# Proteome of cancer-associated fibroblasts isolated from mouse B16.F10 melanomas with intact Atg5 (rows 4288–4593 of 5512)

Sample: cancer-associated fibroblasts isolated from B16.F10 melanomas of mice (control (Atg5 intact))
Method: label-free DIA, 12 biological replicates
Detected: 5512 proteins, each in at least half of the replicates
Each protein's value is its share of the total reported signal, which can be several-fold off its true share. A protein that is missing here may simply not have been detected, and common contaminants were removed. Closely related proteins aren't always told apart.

| gene name | accession | description | share (ppm) |
| --- | --- | --- | --- |
| Hif1an | Q8BLR9 | Hypoxia-inducible factor 1-alpha inhibitor | 14 |
| Zyg11b | Q3UFS0 | Protein zyg-11 homolog B | 14 |
| Fyn | P39688 | Tyrosine-protein kinase Fyn | 14 |
| Sft2d3 | Q9CSV6 | Vesicle transport protein SFT2C | 14 |
| Nr2f2 | P43135 | COUP transcription factor 2 | 14 |
| Septin4 | P28661 | Septin-4 | 14 |
| Snx18 | Q91ZR2 | Sorting nexin-18 | 14 |
| Anks1a | P59672 | Ankyrin repeat and SAM domain-containing protein 1A | 14 |
| Agpat2 | Q8K3K7 | 1-acyl-sn-glycerol-3-phosphate acyltransferase beta | 14 |
| Herpud1 | Q9JJK5 | Homocysteine-responsive endoplasmic reticulum-resident ubiquitin-like domain member 1 protein | 14 |
| Nadsyn1 | Q711T7 | Glutamine-dependent NAD(+) synthetase | 14 |
| Heatr5b | Q8C547 | HEAT repeat-containing protein 5B | 14 |
| Skt | A2AQ25 | Sickle tail protein | 14 |
| Hdac10 | Q6P3E7 | Polyamine deacetylase HDAC10 | 14 |
| Ccdc174 | Q3U155 | Coiled-coil domain-containing protein 174 | 14 |
| Rnf20 | Q5DTM8 | E3 ubiquitin-protein ligase BRE1A | 14 |
| Ppil3 | Q9D6L8 | Peptidyl-prolyl cis-trans isomerase-like 3 | 13 |
| Mpp2 | Q9WV34 | MAGUK p55 subfamily member 2 | 13 |
| Ranbp10 | Q6VN19 | Ran-binding protein 10 | 13 |
| Dgki/Dgkz | D3YWQ0 | Diacylglycerol kinase iota | 13 |
| Qsox2 | Q3TMX7 | Sulfhydryl oxidase 2 | 13 |
| Nr3c1 | P06537 | Glucocorticoid receptor | 13 |
| Crtap | Q9CYD3 | Cartilage-associated protein | 13 |
| H2-L | P01897 | H-2 class I histocompatibility antigen, L-D alpha chain | 13 |
| Tango2 | P54797 | Transport and Golgi organization 2 homolog | 13 |
| Osbpl6 | Q8BXR9 | Oxysterol-binding protein-related protein 6 | 13 |
| Sp3 | O70494 | Transcription factor Sp3 | 13 |
| Rab22a | P35285 | Ras-related protein Rab-22A | 13 |
| Cers6 | Q8C172 | Ceramide synthase 6 | 13 |
| Smad4 | P97471 | Mothers against decapentaplegic homolog 4 | 13 |
| Chchd1 | Q9CQA6 | Small ribosomal subunit protein mS37 | 13 |
| Frmd8 | Q3UFK8 | FERM domain-containing protein 8 | 13 |
| Zmynd11 | Q8R5C8 | Zinc finger MYND domain-containing protein 11 | 13 |
| Rin3 | P59729 | Ras and Rab interactor 3 | 13 |
| Mars2 | Q499X9 | Methionine--tRNA ligase, mitochondrial | 13 |
| Syvn1 | Q9DBY1 | E3 ubiquitin-protein ligase synoviolin | 13 |
| Stat5b | P42232 | Signal transducer and activator of transcription 5B | 13 |
| Rock1 | P70335 | Rho-associated protein kinase 1 | 13 |
| Spsb2 | O88838 | SPRY domain-containing SOCS box protein 2 | 13 |
| Slc29a3 | Q99P65 | Equilibrative nucleoside transporter 3 | 13 |
| Trappc10 | Q3TLI0 | Trafficking protein particle complex subunit 10 | 13 |
| Kank2 | Q8BX02 | KN motif and ankyrin repeat domain-containing protein 2 | 13 |
| Uck1 | P52623 | Uridine-cytidine kinase 1 | 13 |
| Ubqln2 | Q9QZM0 | Ubiquilin-2 | 13 |
| Lgmn | O89017 | Legumain | 13 |
| Phlda3 | Q9WV95 | Pleckstrin homology-like domain family A member 3 | 13 |
| Atp2c1 | Q80XR2 | Calcium-transporting ATPase type 2C member 1 | 13 |
| Golga2 | Q921M4 | Golgin subfamily A member 2 | 13 |
| Bltp3b | A2RSJ4 | Bridge-like lipid transfer protein family member 3B | 13 |
| Cox5a | P12787 | Cytochrome c oxidase subunit 5A, mitochondrial | 13 |
| Fbxw8 | Q8BIA4 | F-box/WD repeat-containing protein 8 | 13 |
| Steap3 | Q8CI59 | Metalloreductase STEAP3 | 13 |
| Piezo1 | E2JF22 | Piezo-type mechanosensitive ion channel component 1 | 13 |
| Fuca1 | Q99LJ1 | Tissue alpha-L-fucosidase | 13 |
| Cdk6 | Q64261 | Cyclin-dependent kinase 6 | 13 |
| Camkk2 | Q8C078 | Calcium/calmodulin-dependent protein kinase kinase 2 | 13 |
| Herc1 | E9PZP8 | HECT and RLD domain-containing E3 ubiquitin protein ligase family member 1 | 13 |
| Sphk2 | Q9JIA7 | Sphingosine kinase 2 | 13 |
| Cdc123 | Q8CII2 | Translation initiation factor eIF2 assembly protein | 13 |
| Rsbn1l | D3Z0K6 | Round spermatid basic protein 1-like | 13 |
| Gcfc2 | Q8BKT3 | Intron Large complex component GCFC2 | 13 |
| Metap1d | Q9CPW9 | Methionine aminopeptidase 1D, mitochondrial | 13 |
| Myo1e | E9Q634 | Unconventional myosin-Ie | 13 |
| R3hdm4 | Q4VBF2 | R3H domain-containing protein 4 | 13 |
| Aldh1b1 | Q9CZS1 | Aldehyde dehydrogenase X, mitochondrial | 13 |
| Mettl15 | Q9DCL4 | 12S rRNA N(4)-cytidine methyltransferase METTL15 | 13 |
| Bcl7b | Q921K9 | B-cell CLL/lymphoma 7 protein family member B | 13 |
| Pip4p1 | Q3TWL2 | Type 1 phosphatidylinositol 4,5-bisphosphate 4-phosphatase | 13 |
| Sepsecs | Q6P6M7 | O-phosphoseryl-tRNA(Sec) selenium transferase | 13 |
| Ranbp9 | P69566 | Ran-binding protein 9 | 13 |
| Clp1 | Q99LI9 | Polyribonucleotide 5'-hydroxyl-kinase Clp1 | 13 |
| Rab2b | P59279 | Ras-related protein Rab-2B | 13 |
| Prkdc | P97313 | DNA-dependent protein kinase catalytic subunit | 13 |
| Glrx | Q9QUH0 | Glutaredoxin-1 | 13 |
| Slc27a1 | Q60714 | Long-chain fatty acid transport protein 1 | 13 |
| Atg3 | Q9CPX6 | Ubiquitin-like-conjugating enzyme ATG3 | 13 |
| Elp5 | Q99L85 | Elongator complex protein 5 | 13 |
| ENSEMBL:ENSBTAP00000023402 | ENSEMBL:ENSBTAP00000023402 |  | 13 |
| Gng5 | Q80SZ7 | Guanine nucleotide-binding protein G(I)/G(S)/G(O) subunit gamma-5 | 13 |
| Rbm6 | S4R1W5 | RNA-binding motif protein 6 | 13 |
| Gcc1 | Q9D4H2 | GRIP and coiled-coil domain-containing protein 1 | 13 |
| Traf6 | P70196 | TNF receptor-associated factor 6 | 13 |
| Map2k5 | Q9WVS7 | Dual specificity mitogen-activated protein kinase kinase 5 | 13 |
| Pdzd8 | B9EJ80 | PDZ domain-containing protein 8 | 13 |
| Ints8 | Q80V86 | Integrator complex subunit 8 | 13 |
| Nucb2 | P81117 | Nucleobindin-2 | 13 |
| Daam1 | Q8BPM0 | Disheveled-associated activator of morphogenesis 1 | 13 |
| Mcu | Q3UMR5 | Calcium uniporter protein, mitochondrial | 13 |
| Bcas2 | Q9D287 | Pre-mRNA-splicing factor SPF27 | 13 |
| Rabggtb | P53612 | Geranylgeranyl transferase type-2 subunit beta | 13 |
| Smg6 | P61406 | Telomerase-binding protein EST1A | 13 |
| Nav3 | Q80TN7 | Neuron navigator 3 | 13 |
| Slc30a5 | Q8R4H9 | Proton-coupled zinc antiporter SLC30A5 | 13 |
| Atf7ip | Q7TT18 | Activating transcription factor 7-interacting protein 1 | 13 |
| Rbm4 | Q8C7Q4 | RNA-binding protein 4 | 13 |
| Snx33 | Q4VAA7 | Sorting nexin-33 | 13 |
| Mtrf1l | Q8BJU9 | Peptide chain release factor 1-like, mitochondrial | 13 |
| Fyco1 | Q8VDC1 | FYVE and coiled-coil domain-containing protein 1 | 13 |
| Parp10 | Q8CIE4 | Protein mono-ADP-ribosyltransferase PARP10 | 13 |
| Abraxas1 | Q8BPZ8 | BRCA1-A complex subunit Abraxas 1 | 13 |
| Lrrfip2 | Q91WK0 | Leucine-rich repeat flightless-interacting protein 2 | 13 |
| Dpm3 | Q9D1Q4 | Dolichol-phosphate mannosyltransferase subunit 3 | 13 |
| Tmem120b | Q3TA38 | Transmembrane protein 120B | 13 |
| Cdk12 | Q14AX6 | Cyclin-dependent kinase 12 | 13 |
| Fitm2 | P59266 | Acyl-coenzyme A diphosphatase FITM2 | 13 |
| Fmnl2 | A2APV2 | Formin-like protein 2 | 13 |
| Rabep2 | Q91WG2 | Rab GTPase-binding effector protein 2 | 13 |
| Cavin1 | O54724 | Caveolae-associated protein 1 | 13 |
| Ncoa2 | Q61026 | Nuclear receptor coactivator 2 | 13 |
| Irgm1 | Q60766 | Immunity-related GTPase family M protein 1 | 13 |
| Secisbp2 | Q3U1C4 | Selenocysteine insertion sequence-binding protein 2 | 13 |
| Exoc5 | Q3TPX4 | Exocyst complex component 5 | 13 |
| Mxra7 | Q9CZH7 | Matrix-remodeling-associated protein 7 | 13 |
| Ddx31 | Q6NZQ2 | ATP-dependent DNA helicase DDX31 | 13 |
| Mapkapk2 | P49138 | MAP kinase-activated protein kinase 2 | 13 |
| Stk4 | Q9JI11 | Serine/threonine-protein kinase 4 | 13 |
| Brms1l | Q3U1T3 | Breast cancer metastasis-suppressor 1-like protein | 13 |
| Tmem30a/Tmem30b | Q8VEK0 | Cell cycle control protein 50A | 13 |
| Mbd3 | Q9Z2D8 | Methyl-CpG-binding domain protein 3 | 13 |
| Abhd14b | Q8VCR7 | Putative protein-lysine deacylase ABHD14B | 13 |
| Znf830 | Q8R1N0 | Zinc finger protein 830 | 13 |
| Ghdc | Q99J23 | GH3 domain-containing protein | 13 |
| Nt5dc2 | A0A2I3BR81 | 5'-nucleotidase domain-containing 2 | 13 |
| Hook3 | Q8BUK6 | Protein Hook homolog 3 | 13 |
| Sec22a | Q8BH47 | Vesicle-trafficking protein SEC22a | 13 |
| Ramac | Q9CQY2 | RNA guanine-N7 methyltransferase activating subunit | 13 |
| Wdr19 | Q3UGF1 | WD repeat-containing protein 19 | 13 |
| Ubac1 | Q8VDI7 | Ubiquitin-associated domain-containing protein 1 | 13 |
| Gpx8 | Q9D7B7 | Probable glutathione peroxidase 8 | 13 |
| Nup42 | Q8CIC2 | Nucleoporin NUP42 | 13 |
| Timp3 | P39876 | Metalloproteinase inhibitor 3 | 13 |
| Rpusd2 | Q149F1 | Pseudouridylate synthase RPUSD2 | 13 |
| Kiaa0319l | Q8K135 | Dyslexia-associated protein KIAA0319-like protein | 13 |
| Gtf3c2 | Q8BL74 | General transcription factor 3C polypeptide 2 | 13 |
| Naalad2/Folh1 | Q9CZR2 | N-acetylated-alpha-linked acidic dipeptidase 2 | 13 |
| Limd1 | Q9QXD8 | LIM domain-containing protein 1 | 13 |
| Wdr89 | Q9D0R9 | WD repeat-containing protein 89 | 13 |
| Vezf1 | Q5SXC4 | Vascular endothelial zinc finger 1 | 12 |
| Rbfa | Q6P3B9 | Putative ribosome-binding factor A, mitochondrial | 12 |
| Pak4 | Q8BTW9 | Serine/threonine-protein kinase PAK 4 | 12 |
| Arhgef10 | Q8C033 | Rho guanine nucleotide exchange factor 10 | 12 |
| Gorab | Q8BRM2 | RAB6-interacting golgin | 12 |
| Riok2 | Q9CQS5 | Serine/threonine-protein kinase RIO2 | 12 |
| Ankmy2 | Q3TPE9 | Ankyrin repeat and MYND domain-containing protein 2 | 12 |
| Ints6l/Ints6 | Q8BND4 | Integrator complex subunit 6-like | 12 |
| Tp53bp2 | Q8CG79 | Apoptosis-stimulating of p53 protein 2 | 12 |
| Cyp39a1 | Q9JKJ9 | 24-hydroxycholesterol 7-alpha-hydroxylase | 12 |
| Smg7 | Q5RJH6 | Nonsense-mediated mRNA decay factor SMG7 | 12 |
| Itm2c | Q91VK4 | Integral membrane protein 2C | 12 |
| Trappc3 | O55013 | Trafficking protein particle complex subunit 3 | 12 |
| C1galt1 | Q9JJ06 | Glycoprotein-N-acetylgalactosamine 3-beta-galactosyltransferase 1 | 12 |
| Commd2 | Q8BXC6 | COMM domain-containing protein 2 | 12 |
| Tdp1 | Q8BJ37 | Tyrosyl-DNA phosphodiesterase 1 | 12 |
| Prcc | Q9EQC8 | Papillary Renal Cell carcinoma (Translocation-associated) | 12 |
| Nsd3 | Q6P2L6 | Histone-lysine N-methyltransferase NSD3 | 12 |
| Arih2 | Q9Z1K6 | E3 ubiquitin-protein ligase ARIH2 | 12 |
| Ppp1r10 | Q80W00 | Serine/threonine-protein phosphatase 1 regulatory subunit 10 | 12 |
| Slc25a51 | Q5HZI9 | Mitochondrial nicotinamide adenine dinucleotide transporter SLC25A51 | 12 |
| Pex6 | Q99LC9 | Peroxisomal ATPase PEX6 | 12 |
| Cpne7/Cpne2/Cpne5/… | Q0VE82 | Copine-7 | 12 |
| Nbn | Q9R207 | Nibrin | 12 |
| Fbxo3 | Q9DC63 | F-box only protein 3 | 12 |
| Fndc3c1 | Q6DFV6 | Fibronectin type III domain containing protein 3C1 | 12 |
| Rbmx2 | Q8R0F5 | RNA-binding motif protein, X-linked 2 | 12 |
| Rgn | Q64374 | Regucalcin | 12 |
| Nusap1 | Q9ERH4 | Nucleolar and spindle-associated protein 1 | 12 |
| Sh3glb1 | Q9JK48 | Endophilin-B1 | 12 |
| Gde1 | Q9JL56 | Glycerophosphodiester phosphodiesterase 1 | 12 |
| Cars2 | Q8BYM8 | Probable cysteine--tRNA ligase, mitochondrial | 12 |
| Hus1 | Q8BQY8 | Checkpoint protein HUS1 | 12 |
| Cetn2 | Q9R1K9 | Centrin-2 | 12 |
| Limd2 | Q8BGB5 | LIM domain-containing protein 2 | 12 |
| Enpp4 | Q8BTJ4 | Bis(5'-adenosyl)-triphosphatase enpp4 | 12 |
| Mcts2 | Q9CQ21 | Malignant T-cell-amplified sequence 2 | 12 |
| Tecpr2 | Q3UH45 | Tectonin beta-propeller repeat-containing 2 | 12 |
| Eef1akmt4-Ece2/Eef1akmt4 | P0DPD9 | EEF1AKMT4-ECE2 readthrough transcript protein | 12 |
| Slc2a6 | Q3UDF0 | Solute carrier family 2, facilitated glucose transporter member 6 | 12 |
| Faah | O08914 | Fatty-acid amide hydrolase 1 | 12 |
| Galc | P54818 | Galactocerebrosidase | 12 |
| Stx8 | O88983 | Syntaxin-8 | 12 |
| Rasgrp2 | Q9QUG9 | RAS guanyl-releasing protein 2 | 12 |
| Trmt1 | Q3TX08 | tRNA (guanine(26)-N(2))-dimethyltransferase | 12 |
| Nars2 | Q8BGV0 | Asparaginyl-tRNA synthetase | 12 |
| Uhrf1bp1 | B2KF50 | UHRF1 (ICBP90)-binding protein 1 | 12 |
| Ndufaf3 | Q9JKL4 | NADH dehydrogenase [ubiquinone] 1 alpha subcomplex assembly factor 3 | 12 |
| Garre1 | Q8C5X1 | Granule-associated Rac and RHOG effector 1 | 12 |
| Slc25a35 | Q5SWT3 | Solute carrier family 25 member 35 | 12 |
| Traf2 | P39429 | TNF receptor-associated factor 2 | 12 |
| Bpgm | P15327 | Bisphosphoglycerate mutase | 12 |
| Brpf1 | B2RRD7 | Peregrin | 12 |
| Specc1 | Q5SXY1 | Cytospin-B | 12 |
| Sumo2 | P61957 | Small ubiquitin-related modifier 2 | 12 |
| Lman2l | P59481 | VIP36-like protein | 12 |
| Lrrk1 | Q3UHC2 | Leucine-rich repeat serine/threonine-protein kinase 1 | 12 |
| Zdhhc21 | Q9D270 | Palmitoyltransferase ZDHHC21 | 12 |
| Tcf25 | Q8R3L2 | Ribosome quality control complex subunit TCF25 | 12 |
| Kctd12 | Q6WVG3 | BTB/POZ domain-containing protein KCTD12 | 12 |
| Fbxl15 | Q91W61 | F-box/LRR-repeat protein 15 | 12 |
| Cox7a2l | Q61387 | Cytochrome c oxidase subunit 7A2-like, mitochondrial | 12 |
| Polr3c | Q9D483 | DNA-directed RNA polymerase III subunit RPC3 | 12 |
| Ublcp1 | Q8BGR9 | Ubiquitin-like domain-containing CTD phosphatase 1 | 12 |
| Ggt1 | Q60928 | Glutathione hydrolase 1 proenzyme | 12 |
| Gpatch8 | A2A6A1 | G patch domain-containing protein 8 | 12 |
| Dennd3 | A2RT67 | DENN domain-containing protein 3 | 12 |
| Kptn | Q8VCX6 | KICSTOR complex protein kaptin | 12 |
| Setd1a | E9PYH6 | Histone-lysine N-methyltransferase SETD1A | 12 |
| Erlin1 | Q91X78 | Erlin-1 | 12 |
| Prkca | P20444 | Protein kinase C alpha type | 12 |
| Igsf8 | Q8R366 | Immunoglobulin superfamily member 8 | 12 |
| Arhgef40 | Q3UPH7 | Rho guanine nucleotide exchange factor 40 | 12 |
| Ccdc9b | A3KGF9 | Coiled-coil domain-containing protein 9B | 12 |
| Thada | A8C756 | tRNA (32-2'-O)-methyltransferase regulator THADA | 12 |
| Ston1 | Q8CDJ8 | Stonin-1 | 12 |
| Atp13a2 | Q9CTG6 | Polyamine-transporting ATPase 13A2 | 12 |
| Zdhhc17 | Q80TN5 | Palmitoyltransferase ZDHHC17 | 12 |
| Arfrp1 | Q8BXL7 | ADP-ribosylation factor-related protein 1 | 12 |
| Eif4e2 | Q8BMB3 | Eukaryotic translation initiation factor 4E type 2 | 12 |
| Pi4kb | Q8BKC8 | Phosphatidylinositol 4-kinase beta | 12 |
| Ggh | Q9Z0L8 | Gamma-glutamyl hydrolase | 12 |
| Snx30 | Q8CE50 | Sorting nexin-30 | 12 |
| Slc35b2 | Q91ZN5 | Adenosine 3'-phospho 5'-phosphosulfate transporter 1 | 12 |
| Rasgrp3 | Q6NZH9 | RAS, guanyl-releasing protein 3 | 12 |
| Pimreg | Q8BFY7 | Protein PIMREG | 12 |
| Cfap418 | Q3UJP5 | Cilia- and flagella-associated protein 418 | 12 |
| Ufm1 | P61961 | Ubiquitin-fold modifier 1 | 12 |
| Dhx16 | G3X8X0 | RNA helicase | 12 |
| Dus2 | Q9D7B1 | tRNA-dihydrouridine(20) synthase [NAD(P)+]-like | 12 |
| Gtf2h1 | Q9DBA9 | General transcription factor IIH subunit 1 | 12 |
| Pld1 | Q9Z280 | Phospholipase D1 | 12 |
| Slx9 | P58468 | Ribosome biogenesis protein SLX9 homolog | 12 |
| Mtrfr | Q80VP5 | Mitochondrial translation release factor in rescue | 12 |
| As3mt | Q91WU5 | Arsenite methyltransferase | 12 |
| Becn1 | O88597 | Beclin-1 | 12 |
| Dph2 | Q9CR25 | 2-(3-amino-3-carboxypropyl)histidine synthase subunit 2 | 12 |
| Hmg20a | Q9DC33 | High mobility group protein 20A | 12 |
| Tmem126b | Q9D1R1 | Complex I assembly factor TMEM126B, mitochondrial | 12 |
| Q8C5K5 | Q8C5K5 | Uncharacterized protein CXorf38 homolog | 12 |
| Kifc5b | E9PUA5 | Kinesin-like protein | 12 |
| Neurl4 | Q5NCX5 | Neuralized-like protein 4 | 12 |
| Dap | Q91XC8 | Death-associated protein 1 | 12 |
| Tatdn1 | Q6P8M1 | Deoxyribonuclease TATDN1 | 12 |
| Prkag1 | O54950 | 5'-AMP-activated protein kinase subunit gamma-1 | 12 |
| Fntb | Q8K2I1 | Protein farnesyltransferase subunit beta | 12 |
| Zmat2 | Q9CPW7 | Zinc finger matrin-type protein 2 | 12 |
| Znf346 | Q9R0B7 | Zinc finger protein 346 | 12 |
| Cdk7 | Q03147 | Cyclin-dependent kinase 7 | 12 |
| Setd6 | Q9CWY3 | N-lysine methyltransferase SETD6 | 12 |
| Gxylt2 | Q810K9 | Glucoside xylosyltransferase 2 | 12 |
| Trip11 | E9Q512 | Thyroid hormone receptor interactor 11 | 12 |
| Bptf | A2A654 | Bromodomain PHD finger transcription factor | 12 |
| Timm21 | Q8CCM6 | Mitochondrial import inner membrane translocase subunit Tim21 | 12 |
| Fkbp7 | O54998 | Peptidyl-prolyl cis-trans isomerase FKBP7 | 12 |
| Mgat2 | Q921V5 | Alpha-1,6-mannosyl-glycoprotein 2-beta-N-acetylglucosaminyltransferase | 12 |
| Wasf1 | Q8R5H6 | Actin-binding protein WASF1 | 12 |
| Pla2g2e | Q9QUL3 | Group IIE secretory phospholipase A2 | 12 |
| Stag1 | Q9D3E6 | Cohesin subunit SA-1 | 12 |
| Rpusd4 | Q9CWX4 | Pseudouridylate synthase RPUSD4, mitochondrial | 12 |
| Thnsl1 | Q8BH55 | Threonine synthase-like 1 | 12 |
| Mcrip1 | Q3UGS4 | Mapk-regulated corepressor-interacting protein 1 | 12 |
| Baz2a | Q91YE5 | Bromodomain adjacent to zinc finger domain protein 2A | 12 |
| Icmt | Q9EQK7 | Protein-S-isoprenylcysteine O-methyltransferase | 12 |
| Akt3 | Q9WUA6 | RAC-gamma serine/threonine-protein kinase | 12 |
| Gtpbp2 | Q3UJK4 | GTP-binding protein 2 | 12 |
| Pcif1 | P59114 | mRNA (2'-O-methyladenosine-N(6)-)-methyltransferase | 12 |
| Cnpy4 | Q8BQ47 | Protein canopy homolog 4 | 11 |
| Tmc8 | Q7TN58 | Transmembrane channel-like protein 8 | 11 |
| Baz1a | O88379 | Bromodomain adjacent to zinc finger domain protein 1A | 11 |
| Cnot11 | Q9CWN7 | CCR4-NOT transcription complex subunit 11 | 11 |
| Golga4 | Q91VW5 | Golgin subfamily A member 4 | 11 |
| Ints2 | Q80UK8 | Integrator complex subunit 2 | 11 |
| Focad | A2AKG8 | Focadhesin | 11 |
| Casp9 | Q8C3Q9 | Caspase-9 | 11 |
| Trpc4ap | Q9JLV2 | Short transient receptor potential channel 4-associated protein | 11 |
| Arhgap9 | Q1HDU4 | ArhGAP9 | 11 |
| Prim2 | P33610 | DNA primase large subunit | 11 |
| Mical3 | Q8CJ19 | [F-actin]-monooxygenase MICAL3 | 11 |
| Ero1b | Q8R2E9 | ERO1-like protein beta | 11 |
| Pafah2 | Q8VDG7 | Platelet-activating factor acetylhydrolase 2, cytoplasmic | 11 |
| Klhl11 | Q8CE33 | Kelch-like protein 11 | 11 |
| Ascc1 | Q9D8Z1 | Activating signal cointegrator 1 complex subunit 1 | 11 |
| Pex14 | Q9R0A0 | Peroxisomal membrane protein PEX14 | 11 |
| Uimc1 | Q5U5Q9 | BRCA1-A complex subunit RAP80 | 11 |
| Arid1b | E9Q4N7 | AT-rich interactive domain-containing protein 1B | 11 |
| Zfp91 | Q62511 | E3 ubiquitin-protein ligase ZFP91 | 11 |
| Ccz1 | Q8C1Y8 | Vacuolar fusion protein CCZ1 homolog | 11 |
| Sms | P97355 | Spermine synthase | 11 |
| Fn3krp | Q8K274 | Ketosamine-3-kinase | 11 |
| Cab39 | Q06138 | Calcium-binding protein 39 | 11 |
| Pacs2 | Q3V3Q7 | Phosphofurin acidic cluster sorting protein 2 | 11 |
| Peg10 | Q7TN75 | Retrotransposon-derived protein PEG10 | 11 |
| Sgcd | P82347 | Delta-sarcoglycan | 11 |
| Pigb | Q9JJQ0 | GPI alpha-1,2-mannosyltransferase 3 | 11 |
| Tspan3 | Q9QY33 | Tetraspanin-3 | 11 |
| Micos10 | Q7TNS2 | MICOS complex subunit Mic10 | 11 |
| Mob2 | Q8VI63 | MOB kinase activator 2 | 11 |
| Dcaf11 | Q91VU6 | DDB1- and CUL4-associated factor 11 | 11 |
| Wdr33 | Q8K4P0 | pre-mRNA 3' end processing protein WDR33 | 11 |
| Cyp2j6 | O54750 | Cytochrome P450 2J6 | 11 |
| Dmap1 | Q9JI44 | DNA methyltransferase 1-associated protein 1 | 11 |
| Nbeal1 | E9PYP2 | Neurobeachin-like 1 | 11 |
| Coq8b | Q566J8 | Atypical kinase COQ8B, mitochondrial | 11 |
| Parp12 | Q8BZ20 | Protein mono-ADP-ribosyltransferase PARP12 | 11 |
| Zfpl1 | Q9DB43 | Zinc finger protein-like 1 | 11 |
| Zfp512b | Q6PHP4 | Zinc finger protein 512B | 11 |
| Ptrh1 | Q8BW00 | Probable peptidyl-tRNA hydrolase | 11 |
| Phrf1 | A6H619 | PHD and RING finger domain-containing protein 1 | 11 |